# RBM3 RNA binding motif protein 3 in Equus caballus

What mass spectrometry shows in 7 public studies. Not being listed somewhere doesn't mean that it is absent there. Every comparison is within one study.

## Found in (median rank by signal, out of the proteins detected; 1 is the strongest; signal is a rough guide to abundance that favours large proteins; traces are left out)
superficial digital flexor tendon: rank 460 of 4600 (1 study)
deep digital flexor tendon: rank 510 of 3900 (1 study)
common digital extensor tendon: rank 500 of 3800 (1 study)
right atrium: rank 760 of 3900 (2 studies, 390 to 1100)
endometrium: rank 660 of 2000 (1 study)
left atrium: rank 940 of 3100 (3 studies, 380 to 1300)
myofibroblasts: rank 980 of 3200 (1 study)
articular cartilage: rank 950 of 3000 (1 study)
left ventricle: rank 1300 of 3600 (2 studies, 740 to 1800)
right ventricle: rank 1500 of 4600 (1 study)